Title: Homo sapiens Armadillo repeat-containing protein 7 (ARMC7) [Q9H6L4]

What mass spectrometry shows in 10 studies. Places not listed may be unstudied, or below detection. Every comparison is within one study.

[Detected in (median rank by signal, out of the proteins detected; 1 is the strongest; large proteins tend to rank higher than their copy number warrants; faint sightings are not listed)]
HEK293T cells	rank 4600 of 7800 (2 studies, 3800 to 5400)
iPSC-derived dopaminergic neurons	rank 5700 of 8800 (1 study)

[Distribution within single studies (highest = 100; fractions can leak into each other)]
HCC1187 cells 100, SK-BR-3 cells 93, LCC2 cells 93, HCC1569 cells 77, down to HCC1937 cells 52
CAL-51 cells 100, HCC1143 cells 71, MDA-MB-157 cells 64, BT-20 cells 62, down to HCC38 cells 40
MDA-MB-453 cells 100, HCC1937 cells 67, HCC1599 cells 62, MDA-MB-468 cells 57, down to HCC2157 cells 43

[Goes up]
human HEK293T cells; chronic heat stress 39 °C for 1 day vs 37 °C, wild type: 2.2× (n=3)
human HEK293T cells; chronic heat stress 39 °C for 4 days vs 37 °C, wild type: 1.8× (n=3)
human HEK293T cells; chronic heat stress 39 °C for 4 days vs 37 °C, Hsp90α knockout: 2.3× (n=3)

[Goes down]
human HCC827 lung adenocarcinoma cells; gefitinib-resistant HCC827/GR vs parental HCC827: quantified only in HCC827 parental (n=3)
human Ff-I01 iPSCs differentiated into hepatocyte-like cells in 2D culture; day 11 of differentiation vs day 0 iPSCs: 1.9× (n=3)
human Ff-I01 iPSCs differentiated into hepatocyte-like cells in 2D culture; day 13 of differentiation vs day 0 iPSCs: 2.3× (n=3)
human Ff-I01 iPSCs differentiated into hepatocyte-like cells in 2D culture; day 17 of differentiation vs day 0 iPSCs: 3.5× (n=2)
human Ff-I01 iPSCs differentiated into hepatocyte-like cells in 2D culture; day 21 of differentiation vs day 0 iPSCs: 2× (n=3)
human LNCaP cells; compound T (48 h) vs DMSO: 1.9× (n=3)
human NCI-H1944 lung adenocarcinoma cells; IFN-γ (24 h) vs no IFN-γ, both with PTP4A1 siRNA: 1.3× (n=3)
human PC3 cells; compound T (48 h) vs DMSO: 2× (n=3)